## Schizosaccharomyces pombe SPAC926.08c Ribosome production factor 2 homolog [Q9UUG1]

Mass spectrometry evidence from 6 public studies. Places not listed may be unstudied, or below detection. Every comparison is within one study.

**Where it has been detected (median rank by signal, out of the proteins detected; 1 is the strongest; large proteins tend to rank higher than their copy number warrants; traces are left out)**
  cultured cells  #1000 of 2400 (3 studies, 720 to 1300)

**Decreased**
  thiamine (4 h, slp1 repression) vs 0 h, in fission yeast p41-nmt1:slp1 cells grown in EMM: 1.5× (n=4)
  thiamine (5 h, slp1 repression) vs 0 h, in fission yeast p41-nmt1:slp1 cells grown in EMM: 1.6× (n=4)
  thiamine (6 h, slp1 repression) vs 0 h, in fission yeast p41-nmt1:slp1 cells grown in EMM: 1.6× (n=4)
  phosphate-free medium for 4 h vs before starvation, in Schizosaccharomyces pombe whole-cell lysates: 1.5×
  phosphate-free medium for 8 h vs before starvation, in Schizosaccharomyces pombe whole-cell lysates: 2×
  phosphate-free medium for 12 h vs before starvation, in Schizosaccharomyces pombe whole-cell lysates: 2.1×
  phosphate-free medium for 24 h vs before starvation, in Schizosaccharomyces pombe whole-cell lysates: 1.9×
  phosphate starvation for 12 h vs phosphate-replete medium, in culture medium of Schizosaccharomyces pombe cells grown in defined synthetic medium for 12 h: 2.4× (n=3)

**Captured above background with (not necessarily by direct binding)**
  Hap2-GFP pull-down vs untagged control, in anti-GFP pull-downs from fission yeast cells: 2.3× (n=3)